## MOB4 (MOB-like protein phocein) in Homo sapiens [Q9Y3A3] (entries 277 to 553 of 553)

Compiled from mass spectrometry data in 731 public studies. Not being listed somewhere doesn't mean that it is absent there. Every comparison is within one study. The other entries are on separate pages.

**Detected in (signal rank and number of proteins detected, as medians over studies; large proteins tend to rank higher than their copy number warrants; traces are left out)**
* MIA PaCa-2 cells; rank 2700 of 6100 (8 studies, middle half 2000 to 3000)
* occipital cortex; rank 2100 of 3800 (1 study)
* cytotrophoblast progenitor cells; rank 1900 of 2900 (1 study)
* CD4+CCR6+ T cells; rank 2400 of 5000 (1 study)
* 293T cells (Homo sapiens with Severe acute respiratory syndrome coronavirus 2); rank 3000 of 7600 (1 study)
* teratoma; rank 2000 of 3400 (1 study)
* LM2 cells; rank 3000 of 7400 (1 study)
* skin; rank 2100 of 3700 (5 studies, 1300 to 3400)
* sensorimotor cortex; rank 2000 of 3200 (1 study)
* MOLT-4 cells; rank 2500 of 5000 (1 study)
* NCI-H660 cells; rank 3400 of 9500 (1 study)
* SK-HEP-1 cells; rank 2100 of 3600 (1 study)
* T24 cells; rank 2700 of 6100 (2 studies, 1000 to 4400)
* Panc 10.05 cells; rank 2600 of 5500 (1 study)
* SUM159PT cells; rank 2700 of 5800 (2 studies, 2600 to 2800)
* NB1 cells; rank 3200 of 8300 (2 studies, 2900 to 3500)
* DKFZ-BT40 cells; rank 2600 of 5600 (1 study)
* OPM-2 cells; rank 3200 of 8100 (1 study)
* SU.86.86 cells; rank 3100 of 7900 (1 study)
* Panc-1 cells; rank 2800 of 6600 (5 studies, 1700 to 3500)
* LOUCY cells; rank 2100 of 3600 (1 study)
* pluripotent stem cells; rank 2700 of 5600 (1 study)
* pericytes; rank 2800 of 6500 (1 study)
* Huh7 cells (Homo sapiens with Severe acute respiratory syndrome coronavirus 2); rank 3100 of 7600 (1 study)
* brain; rank 2600 of 5500 (2 studies, 1800 to 3400)
* internal thoracic artery endothelial cells; rank 2000 of 3000 (1 study)
* middle temporal gyrus; rank 2000 of 3200 (1 study)
* iPSC-derived neural cells; rank 3200 of 8300 (1 study)
* retinal pigment epithelium; rank 3000 of 7100 (1 study)
* differentiated neurons; rank 2000 of 3200 (1 study)
* HaCaT cells (Homo sapiens with Human alphaherpesvirus 1); rank 2700 of 5800 (1 study)
* SCaBER cells; rank 2600 of 5400 (1 study)
* A549 cells (Homo sapiens with Influenza A virus); rank 3400 of 8800 (2 studies, 1200 to 5500)
* microglia; rank 3100 of 7200 (1 study)
* A549 cells (Homo sapiens with Human adenovirus C serotype 5); rank 2700 of 5600 (1 study)
* OVCAR-8 cells; rank 2900 of 6300 (2 studies, 2800 to 3000)
* DKFZ-BT66 cells; rank 2700 of 5700 (1 study)
* monocytes; rank 2000 of 3000 (1 study)
* iPSC-derived midbrain progenitor cells; rank 3000 of 6700 (1 study)
* MEL202 R625G-DEG cells; rank 3200 of 7900 (1 study)
* MV4-11 cells; rank 3000 of 6700 (5 studies, 200 to 4500)
* OV81.2 cells; rank 3100 of 7200 (1 study)
* HSC-6 cells; rank 2100 of 3200 (1 study)
* LNCaP cells; rank 2900 of 6400 (4 studies, 2100 to 3600)
* medulloblastoma tumor; rank 3300 of 8300 (1 study)
* iPSC-derived astrocytes; rank 3000 of 6900 (3 studies, 1800 to 4400)
* GSC456 glioblastoma stem cells; rank 3100 of 7000 (1 study)
* meibomian gland carcinoma cells; rank 2200 of 3800 (1 study)
* bone marrow stromal stem cells; rank 2200 of 3700 (1 study)
* adipose tissue mast cells; rank 2000 of 3000 (1 study)
* lung; rank 3100 of 7300 (2 studies, 2100 to 4200)
* DLD-1 cells; rank 3000 of 6600 (5 studies, 2500 to 3900)
* myotubes; rank 2500 of 4800 (1 study)
* coronary artery smooth muscle cells; rank 2100 of 3400 (1 study)
* LGG275 astrocytoma cells; rank 2700 of 5300 (1 study)
* diffuse intrinsic pontine glioma cells; rank 2400 of 4100 (1 study)
* 22Rv1 cells; rank 2800 of 6000 (5 studies, 2200 to 5100)
* 1321N1 cells; rank 3800 of 11000 (1 study)
* SNU-C5 cells (Homo sapiens with Escherichia coli); rank 3500 of 9100 (1 study)
* stratum corneum; rank 2200 of 3500 (1 study)
* colon submucosa/wall; rank 2000 of 3000 (1 study)
* cultured breast cell line; rank 3100 of 6900 (1 study)
* ileum; rank 2200 of 3500 (1 study)
* P12-ICHIKAWA cells; rank 2100 of 3300 (1 study)
* breast; rank 3200 of 7300 (1 study)
* A1847 cells; rank 2500 of 4400 (1 study)
* right atrium; rank 2700 of 5200 (1 study)
* SCC13 cells; rank 2500 of 4400 (1 study)
* pericytes (Homo sapiens with Human immunodeficiency virus 1 with Severe acute respiratory syndrome coronavirus 2); rank 3000 of 6500 (1 study)
* colon goblet cells; rank 3100 of 6800 (1 study)
* mesenchymal stem cells; rank 2200 of 3300 (3 studies, 360 to 3100)
* WaGa cells (Homo sapiens with Merkel cell polyomavirus); rank 2400 of 4200 (1 study)
* temporal lobe; rank 2300 of 3800 (1 study)
* HSB-2 cells; rank 2200 of 3300 (1 study)
* CD4+ CAR-T cells; rank 2700 of 5100 (1 study)
* TT cells; rank 3400 of 8100 (1 study)
* cerebellum; rank 2200 of 3300 (2 studies, 1800 to 2500)
* HK-2 cells; rank 2600 of 4600 (2 studies, 2000 to 3200)
* PEER cells; rank 2200 of 3400 (1 study)
* BT-474 cells; rank 3000 of 6100 (3 studies, 1200 to 3300)
* femoral artery; rank 2300 of 3600 (1 study)
* stem cell-derived cardiomyocyte aggregates; rank 2400 of 4000 (1 study)
* luminal progenitor cells; rank 2900 of 5800 (1 study)
* pericytes (Homo sapiens with Severe acute respiratory syndrome coronavirus 2); rank 3100 of 6500 (1 study)
* jejunal enteroids; rank 3100 of 6700 (1 study)
* mesangial cells; rank 3200 of 6800 (1 study)
* ALL-SIL cells; rank 2200 of 3300 (1 study)
* SNU-C5 cells; rank 3400 of 8000 (1 study)
* HCCLM3 cells; rank 3000 of 5800 (1 study)
* KM12 cells; rank 3200 of 6700 (1 study)
* SK-MEL-239 cells; rank 2700 of 4700 (1 study)
* THP-1 macrophages; rank 2900 of 5500 (5 studies, 2700 to 4900)
* MCF7 and T47D cells; rank 3400 of 7400 (1 study)
* HPAF-II cells; rank 2800 of 4900 (1 study)
* umbilical vein endothelial cells; rank 3000 of 5900 (3 studies, 1400 to 3800)
* jejunal enterocytes; rank 3100 of 6200 (1 study)
* Caco-2 cells (Homo sapiens with Severe acute respiratory syndrome coronavirus 2); rank 2800 of 5200 (3 studies, 2700 to 3600)
* SNU-387 cells; rank 3100 of 6300 (2 studies, 3100 to 3200)
* LM3 cells; rank 2900 of 5300 (1 study)
* Ishikawa cells; rank 2900 of 5400 (2 studies, 2600 to 3200)
* myoblasts; rank 2300 of 3400 (1 study)
* SW48 cells; rank 2300 of 3400 (1 study)
* urinary bladder; rank 2700 of 4600 (1 study)
* Ramos cells; rank 3000 of 5500 (2 studies, 2300 to 3700)
* CD34+ hematopoietic stem/progenitor cells; rank 3300 of 7000 (1 study)
* SK-MEL-28 cells; rank 4100 of 11000 (1 study)
* exocrine pancreas; rank 3000 of 5800 (2 studies, 2000 to 4100)
* ChiPS4 cells; rank 2500 of 3900 (1 study)
* A549-ACE2 cells (Homo sapiens with Severe acute respiratory syndrome-related coronavirus); rank 3000 of 5700 (1 study)
* EGI-1 cells; rank 3100 of 5800 (1 study)
* LS174T cells; rank 3100 of 6000 (1 study)
* kidney cortex; rank 3200 of 6200 (1 study)
* perirhinal cortex; rank 2800 of 4900 (1 study)
* jejunal mucosa; rank 3300 of 6400 (1 study)
* Tig120 fibroblasts; rank 2400 of 3500 (1 study)
* HFF-1 cells; rank 3000 of 5400 (3 studies, 2000 to 4900)
* CD34+ bone marrow cells; rank 2600 of 4100 (1 study)
* ovarian clear cell carcinoma cells; rank 3200 of 6100 (1 study)
* ovarian carcinoma; rank 2700 of 4400 (1 study)
* Ewing sarcoma xenograft tumors (Homo sapiens with Mus musculus); rank 3100 of 5600 (1 study)
* Capan-2 cells; rank 2900 of 4900 (1 study)
* fibroblasts (Homo sapiens with human cytomegalovirus); rank 3400 of 6600 (1 study)
* anterior lens capsule; rank 3100 of 5500 (1 study)
* HaCaT cells; rank 3700 of 7700 (2 studies, 2900 to 4500)
* tumor pericytes; rank 3100 of 5600 (1 study)
* high-grade glioma; rank 2800 of 4600 (1 study)
* DAOY cells; rank 3300 of 5900 (2 studies, 2700 to 3900)
* HPAC cells; rank 3300 of 6100 (1 study)
* EBC-1 cells; rank 3600 of 7100 (1 study)
* SNU-423 cells; rank 3400 of 6600 (1 study)
* NALM-6 cells; rank 3800 of 8100 (1 study)
* midbrain organoids; rank 3400 of 6300 (1 study)
* nasal epithelium ALI culture (Homo sapiens with Severe acute respiratory syndrome coronavirus 2); rank 2800 of 4300 (1 study)
* rectal cancer; rank 2700 of 4000 (1 study)
* UM-UC-3 cells; rank 3100 of 5200 (1 study)
* nasal epithelium ALI culture; rank 2800 of 4300 (1 study)
* gastric cancer cell lines; rank 3700 of 7500 (1 study)
* hippocampus; rank 3000 of 5000 (2 studies, 2800 to 3300)
* iPSC-derived myoblasts; rank 3300 of 5700 (1 study)
* iPSC-derived neuronal cells; rank 3800 of 7600 (1 study)
* prefrontal cortex; rank 4000 of 8500 (1 study)
* HepAD38 cells; rank 2900 of 4400 (1 study)
* Hep3B2.1-7 cells; rank 3600 of 6600 (1 study)
* OV231 cells; rank 3700 of 7200 (1 study)
* prostate cancer cells; rank 4000 of 8400 (2 studies, 3500 to 4600)
* cortical organoids; rank 3100 of 4900 (2 studies, 3000 to 3300)
* glioma stem cells; rank 4100 of 8500 (2 studies, 1900 to 6400)
* dermal microvascular endothelial cells; rank 3700 of 6700 (2 studies, 3500 to 3800)
* VL-17A cells; rank 3500 of 6100 (1 study)
* A549-ACE2 cells (Homo sapiens with Severe acute respiratory syndrome coronavirus 2); rank 3300 of 5400 (2 studies, 3200 to 3400)
* HFFF-TERT fibroblasts (Homo sapiens with Human betaherpesvirus 5); rank 3800 of 7000 (2 studies, 3200 to 4300)
* cancer-associated fibroblasts; rank 3700 of 6700 (2 studies, 3500 to 3900)
* HPNE cells; rank 3200 of 4900 (1 study)
* HFFF-TERT fibroblasts; rank 3800 of 6900 (2 studies, 3600 to 3900)
* GP2d cells; rank 3600 of 6200 (1 study)
* esophagus; rank 3500 of 6000 (1 study)
* dentate gyrus; rank 3200 of 4900 (1 study)
* A549-ACE2 cells; rank 3400 of 5400 (2 studies, 3300 to 3400)
* astrocytes; rank 3200 of 4800 (2 studies, 2600 to 3800)
* Huh7 xenograft tumor (Homo sapiens with Mus musculus); rank 3000 of 4400 (1 study)
* pancreatic islets; rank 3800 of 6900 (1 study)
* BT-549 cells; rank 3900 of 7200 (2 studies, 3100 to 4700)
* urothelial cells; rank 4000 of 7500 (1 study)
* liver; rank 3200 of 4900 (4 studies, 2000 to 3400)
* 143B cells; rank 3100 of 4500 (1 study)
* urothelial cells (Homo sapiens with BK polyomavirus); rank 4000 of 7500 (1 study)
* OVCAR-3 cells; rank 4300 of 8700 (2 studies, 4200 to 4500)
* A-498 cells; rank 4000 of 7400 (1 study)
* LS180 cells; rank 5000 of 11000 (1 study)
* HFFF-TERT fibroblasts (Homo sapiens with human cytomegalovirus); rank 3700 of 5800 (1 study)
* renal proximal tubular epithelial cells (Homo sapiens with BK polyomavirus); rank 4200 of 7500 (1 study)
* renal proximal tubular epithelial cells; rank 4200 of 7500 (1 study)
* Flp-In T-REx 293 cells; rank 4400 of 8300 (1 study)
* HFFF2 cells; rank 4100 of 6700 (1 study)
* cancer cell lines; rank 4100 of 6600 (1 study)
* 1BR3-hTERT cells; rank 4300 of 7400 (1 study)
* T-ALL cells; rank 4400 of 7500 (1 study)
* tumor; rank 4000 of 6200 (1 study)
* HFFF2 cells (Homo sapiens with Human betaherpesvirus 5); rank 4200 of 6800 (1 study)
* TEX cells; rank 4200 of 6800 (1 study)
* fibroblasts (Homo sapiens with Human betaherpesvirus 5); rank 4300 of 6900 (1 study)
* fibroblasts (Homo sapiens with Murine respirovirus); rank 4400 of 7300 (1 study)
* kidney tubulointerstitium; rank 4300 of 6800 (1 study)
* hESC-derived organoids; rank 4500 of 7200 (1 study)
* KYSE-270 cells; rank 4800 of 8300 (1 study)
* THP-1 macrophages (Homo sapiens with Vaccinia virus); rank 4700 of 7200 (1 study)
* D283 Med cells; rank 5500 of 9600 (1 study)

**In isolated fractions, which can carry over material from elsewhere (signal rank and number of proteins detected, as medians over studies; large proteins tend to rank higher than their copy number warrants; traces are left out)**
* 16HBE14o- cells, microvesicles; rank 44 of 3800 (1 study)
* 16HBE14o- cells, microvesicles (Homo sapiens with Mycobacteroides abscessus); rank 92 of 4500 (1 study)
* LoVo cells, culture medium; rank 220 of 2100 (1 study)
* SW480 cells, culture medium; rank 240 of 2200 (1 study)
* COLO 205 cells, culture medium; rank 280 of 2200 (1 study)
* MEG-01 cells, secretome; rank 330 of 2300 (1 study)
* Caco-2 cells, culture medium; rank 320 of 2200 (1 study)
* HT-29 cells, culture medium; rank 330 of 2200 (1 study)
* HCT116 cells, culture medium; rank 370 of 2400 (2 studies, 300 to 450)
* PANC-1 cells, culture medium; rank 550 of 2800 (1 study)
* blood plasma, depleted of abundant proteins; rank 660 of 3900 (2 studies, 400 to 930)
* IMR-90 cells, soluble fraction; rank 900 of 7100 (1 study)
* NBL-S cells, plasma membrane; rank 1200 of 4800 (1 study)
* IMR-5 cells, plasma membrane; rank 1300 of 4500 (1 study)
* HEK293 cells, mitochondria; rank 1700 of 7000 (2 studies, 1500 to 2000)
* engineered vascular tissue, ECM-enriched extract (guanidine); rank 2100 of 7800 (1 study)
* engineered vascular tissue, soluble extract; rank 2400 of 8100 (1 study)

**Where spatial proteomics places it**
* cytosol, including cytoskeleton; HCC827 cells, NCI-H322 cells
* cytosol; NCI-H2009 cells
* endoplasmic reticulum (UniProt gives cytoplasm and perinuclear region); HEK293 cells

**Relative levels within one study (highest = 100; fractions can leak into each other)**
* induced pluripotent stem cells 100, embryoid bodies 80, foreskin fibroblasts 46
* embryonic stem cells 100, embryoid bodies 86, foreskin fibroblasts 58
* HL-60 cells 100, NB4 cells 87, SKM-1 cells 69, RS4;11 cells 68, down to OCI-AML3 cells 37
* COR-L24 cells 100, SU.86.86 cells 82, TT cells 69, KYSE-270 cells 25
* HLF cells 100, HepG2 cells 99, Huh7 cells 99, HLE cells 84, down to Hep3B cells 40
* SW1990 cells 100, AsPC-1 cells 90, Panc 10.05 cells 84, PANC-1 cells 69, down to HPAC cells 53
* HLF cells 100, Huh7 cells 100, HepG2 cells 100, HLE cells 85, down to Hep3B cells 40
* fractions of neural stem cells: cytosol 100, whole 86, nucleus 41
* fractions of HEK293T cells: REEP5-positive ER membrane vesicles 100, microsomes 56, whole 26

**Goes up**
* MG132 vs DMSO in cysteine-free medium, in human HEK293T cells: 1.9-fold (n=4)
* sodium butyrate (0.5 mM, 5 days) vs undifferentiated, in human HL-60 clone 15 cells: 1.5-fold (n=4)
* sodium butyrate plus IL-5 (5 days) vs undifferentiated, in human HL-60 clone 15 cells: 1.6-fold (n=4)
* day 8 vs day 0 of neuronal differentiation, in H9 human embryonic stem cells differentiating into induced neurons by NGN2 induction: 1.3-fold (n=2)
* day 12 vs day 0 of neuronal differentiation, in H9 human embryonic stem cells differentiating into induced neurons by NGN2 induction: 1.3-fold (n=2)
* FAM134A/C double knockout vs wild type, in day-12 induced neurons derived from human H9 embryonic stem cells: 1.5-fold (n=3)
* FAM134A/B/C triple knockout vs wild type, in day-12 induced neurons derived from human H9 embryonic stem cells: 1.7-fold (n=3); this study has 3 more such comparisons
* apical-out suspension culture vs Matrigel culture, both in differentiation medium for 6 days, in human jejunal enteroids derived from adult stem cells: 2-fold (n=4)
* differentiation day 4 (96 h) vs proliferating myoblasts (day -1), in immortalized human KM155C25 skeletal muscle satellite cells: 1.4-fold (n=3)
* hepatocellular carcinoma tumor vs adjacent non-tumor tissue, in liver tissue from patients with hepatocellular carcinoma: 1.6-fold (n=124)
* day 15 of differentiation vs day 0, wild type, in human LUHMES cells differentiated towards neurons in culture: 2-fold (n=3)
* MDA-MB-231 triple-negative breast cancer cells vs non-tumorigenic MCF-10A cells, in human MDA-MB-231 breast cancer cells vs human MCF-10A breast epithelial cells: 1.6-fold (n=9)
* day 10 vs day 1 of differentiation, without IGF1, in primary human myotubes differentiated in culture from skeletal muscle myoblasts in serum-free medium: 1.6-fold (n=4)
* day 10 vs day 1 of differentiation, with IGF1, in primary human myotubes differentiated in culture from skeletal muscle myoblasts in serum-free medium: 1.9-fold (n=4)
* acinar cell carcinoma vs normal, in formalin-fixed paraffin-embedded pancreas tissue from people: 1.5-fold (n=9)
* signet ring carcinoma cells vs non-cancerous epithelial cells, in laser-microdissected cells from formalin-fixed prostate tissue of a patient with signet ring cell carcinoma: 2-fold (n=3)
* differentiated vs undifferentiated, wild type, in human SH-SY5Y neuroblastoma cells: 1.5-fold (n=3)
* periprosthetic joint infection vs non-infectious arthroplasty failure, in sonicate fluid from arthroplasty components removed at revision surgery from people: 2.8-fold (n=24)
* H2O2 (5 min) vs untreated, in chromatin fraction of human U2OS cells: 1.7-fold (n=4)

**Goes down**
* EBV infection (2 days) vs uninfected, in primary B cells isolated from human peripheral blood and cultured: 1.5-fold (n=3)
* EBV infection (4 days) vs uninfected, in primary B cells isolated from human peripheral blood and cultured: 2.2-fold (n=3)
* EBV infection (7 days) vs uninfected, in primary B cells isolated from human peripheral blood and cultured: 2.4-fold (n=3)
* EBV infection (14 days) vs uninfected, in primary B cells isolated from human peripheral blood and cultured: 2.2-fold (n=3)
* EBV infection (28 days) vs uninfected, in primary B cells isolated from human peripheral blood and cultured: 1.9-fold (n=3)
* day 25 vs day 0 of differentiation, in human cerebral organoids derived from stem cells: 2.1-fold (n=4)
* day 43 vs day 0 of differentiation, in human cerebral organoids derived from stem cells: 2.3-fold (n=4)
* day 70 vs day 0 of differentiation, in human cerebral organoids derived from stem cells: 2.5-fold (n=4)
* day 120 vs day 0 of differentiation, in human cerebral organoids derived from stem cells: 2.5-fold (n=4)
* cerebral amyloid angiopathy vs non-demented controls (Braak 0-3), in frontal cortex tissue homogenates from human donors: 1.6-fold (n=5)
* day 7 of differentiation vs day 0 iPSCs, in human Ff-I01 iPSCs differentiated into hepatocyte-like cells in 2D culture: 1.4-fold (n=3)
* day 11 of differentiation vs day 0 iPSCs, in human Ff-I01 iPSCs differentiated into hepatocyte-like cells in 2D culture: 1.5-fold (n=3)
* day 13 of differentiation vs day 0 iPSCs, in human Ff-I01 iPSCs differentiated into hepatocyte-like cells in 2D culture: 1.6-fold (n=3)
* day 17 of differentiation vs day 0 iPSCs, in human Ff-I01 iPSCs differentiated into hepatocyte-like cells in 2D culture: 1.5-fold (n=2)
* day 21 of differentiation vs day 0 iPSCs, in human Ff-I01 iPSCs differentiated into hepatocyte-like cells in 2D culture: 1.4-fold (n=3)
* hepatocellular carcinoma vs intrahepatic cholangiocarcinoma on normal liver, in fresh-frozen tumour tissue from patients with liver or bile duct cancers: 3-fold (n=6)
* IFN-γ (48 h) vs no IFN-γ, both with PTP4A1 siRNA, in human NCI-H1944 lung adenocarcinoma cells: 1.3-fold (n=3)
* reconditioning with whole blood vs decellularized, in tissue-engineered human veins: 1.8-fold (n=15)

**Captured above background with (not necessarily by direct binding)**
* modified AMANZI A RNA pull-down vs sense control RNA pull-down, in RNA pull-downs from nuclear extract of human cultured cells: quantified only in AMANZI A modified (n=3)
* TXNDC15-GFP pull-down vs control IP, in GFP pull-downs from human cultured epithelial cells: 27-fold (n=2)
* ADAR1 p110 EAA mutant bait vs GFP control bait, no interferon, in tagged-bait pull-downs from human Flp-In T-REx 293 cells: quantified only in p110 EAA untreated (n=3)
* ADAR1 p150 EAA mutant bait vs GFP control bait, no interferon, in tagged-bait pull-downs from human Flp-In T-REx 293 cells: quantified only in p150 EAA untreated (n=3)
* anti-IGF2BP3 pull-down with RNase wash vs control IgG, DMSO vehicle, in anti-IGF2BP3 or control IgG immunoprecipitates from human HCT116 cells: quantified only in IGF2BP3 DMSO RNase (n=3)
* HA-miniTurboID-DPP9 S730A pull-down vs cells without bait, both with thapsigargin, in streptavidin pull-downs of biotinylated proteins from human HEK293 DPP9 knockout Flp-In T-REx cells: quantified only in mTB-DPP9 S730A bait (n=2)
* MAP4K4-BioID2 (C-terminal fusion) pull-down vs BioID2 alone, in streptavidin pull-downs of biotinylated proteins from human HEK-293T cells expressing BioID2: 15-fold (n=3)
* BioID2-MAP4K4 (N-terminal fusion) pull-down vs BioID2 alone, in streptavidin pull-downs of biotinylated proteins from human HEK-293T cells expressing BioID2: 10-fold (n=3)
* miniTurbo-CSNK1G3 (30 min biotin) vs miniTurbo-V5 alone (60 min biotin), in streptavidin pull-downs from human HEK293T cells: 3.2-fold (n=3)
* FLAG-GFP PPP2R1A pull-down vs FLAG-GFP alone, in FLAG-GFP tandem affinity purifications from human MCF10A cells: quantified only in MCF10A PPP2R1A (n=3)
* FLAG-GFP PPP2R1A pull-down vs FLAG-GFP alone, in FLAG-GFP tandem affinity purifications from human MDA-MB-231 cells: quantified only in MDA PPP2R1A (n=3)
* 673A-Ald probe pull-down vs DMSO no-probe control, in streptavidin pull-downs from human cells with doxycycline-induced NRAS Q61R expression after 14 days of senescence induction: quantified only in 673A-Ald probe (n=4)
* anti-BOLL pull-down vs IgG control pull-down, in immunoprecipitates from oocyte-like cells differentiated from human H9 embryonic stem cells with BMP4 and BOLL overexpression: 8.8-fold (n=2)
* anti-TBC1D4 pull-down (basal) vs control IgG, in anti-TBC1D4 immunoprecipitates from human skeletal muscle: quantified only in Basal (n=4)
* anti-TBC1D4 pull-down (insulin-stimulated) vs control IgG, in anti-TBC1D4 immunoprecipitates from human skeletal muscle: quantified only in Insulin (n=4)

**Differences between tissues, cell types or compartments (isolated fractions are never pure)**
* fibroblasts vs iPSCs, in Homo sapiens: 2.2-fold lower (n=3)
* foreskin fibroblasts vs H9 embryonic stem cells, in Homo sapiens: 1.7-fold lower (n=3)
* foreskin fibroblasts vs HS980 embryonic stem cells, in Homo sapiens: 1.6-fold lower (n=3)
* microsomes vs cell lysate, in human HEK293T cells expressing cleavable epitope-tagged REEP5: 1.9-fold higher (n=3)
* HepG2 cells vs PH5CH hepatocytes, in Homo sapiens: 2-fold higher (n=3)
* KURAMOCHI vs OVSAHO cells, in Homo sapiens: 2-fold higher (n=6)
* KURAMOCHI vs NIHOVCAR3 cells, in Homo sapiens: 1.8-fold higher (n=6)
* nucleus vs whole cell input, in human neural stem cells: 2-fold lower (n=4)
* nucleus vs cytosol, in human neural stem cells: 2.4-fold lower (n=4)